# Metabolites of live thymidine-auxotrophic Escherichia coli K12 cells, negative-ion LC-MS

Escherichia coli K12 lacking thymidylate synthase (thyA) cannot make thymidine nucleotides on its own and grows only when thymidine is supplied. The bacteria were grown to log phase in LB with thymidine and trimethoprim, washed in PBS and pelleted. Metabolites were extracted in cold methanol, acetonitrile and water and measured by reversed-phase LC-MS in negative ion mode. Such bacteria are used as a phagocytic cargo to study how macrophages recycle nutrients from ingested microbes.

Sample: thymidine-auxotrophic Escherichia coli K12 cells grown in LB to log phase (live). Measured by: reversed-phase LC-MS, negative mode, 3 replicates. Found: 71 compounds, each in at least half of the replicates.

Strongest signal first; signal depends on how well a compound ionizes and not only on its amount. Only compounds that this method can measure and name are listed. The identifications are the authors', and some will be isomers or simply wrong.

  Glutathione
  Phosphate
  Glucose
  Capric acid
  Pelargonic acid
  Glutamic acid
  2-Phosphoglyceric acid or 3-Phosphoglyceric acid
  Pyrophosphate
  Palmitic acid
  Malic acid
  Succinic acid
  Stearic acid
  UMP
  Phosphoenolpyruvic acid
  AMP
  UDP-glucose
  gamma-Glutamylcysteine
  Pantothenic acid
  CMP
  UDP-N-acetylglucosamine
  Lauric acid
  Uracil
  GMP
  Myristic acid
  Aspartic acid
  Citric acid
  Caprylic acid
  ADP
  Fumaric acid
  FA 16:1
  NADP+
  gamma-Glutamyl-gamma-aminobutyric acid
  UDP
  Pyruvic acid
  CDP
  Glycerol 3-phosphate
  gamma-Glutamylglutamine
  2-Oxoadipic acid
  dAMP
  dCMP
  Oleic acid
  Hexose phosphate
  Lactic acid
  Cyclic AMP
  2-Hydroxyglutaric acid or Citramalic acid
  Heptanoic acid
  1,3-Bisphosphoglyceric acid
  Sedoheptulose 1-phosphate
  Dimethylglycine
  GDP
  2-Oxoglutaric acid
  Ribose 1-phosphate
  Pentose
  Glucosamine 1-phosphate
  Sugar alcohol
  Pantetheine 4'-phosphate
  Uric acid
  Glutathione disulfide
  ATP
  Glutamine
  Cyclic CMP
  gamma-Glutamylalanine
  CTP
  UTP
  Fructose 1,6-bisphosphate
  Proline
  3-Phosphonooxypyruvic acid
  Erythrose 4-phosphate
  IMP
  Glyceraldehyde 3-phosphate or Dihydroxyacetone phosphate
  Adenylosuccinic acid

Reduced glutathione gives the strongest signal, and glycolytic intermediates (phosphoglycerate, phosphoenolpyruvate), TCA-cycle acids and nucleotide monophosphates and sugar nucleotides such as UDP-glucose and UDP-N-acetylglucosamine are also prominent, as expected for growing bacteria. Peak areas depend on how well each compound ionizes, so ranks are not direct amounts. Free fatty acids such as capric, pelargonic and palmitic acid are common background ions in negative mode and may not all come from the cells.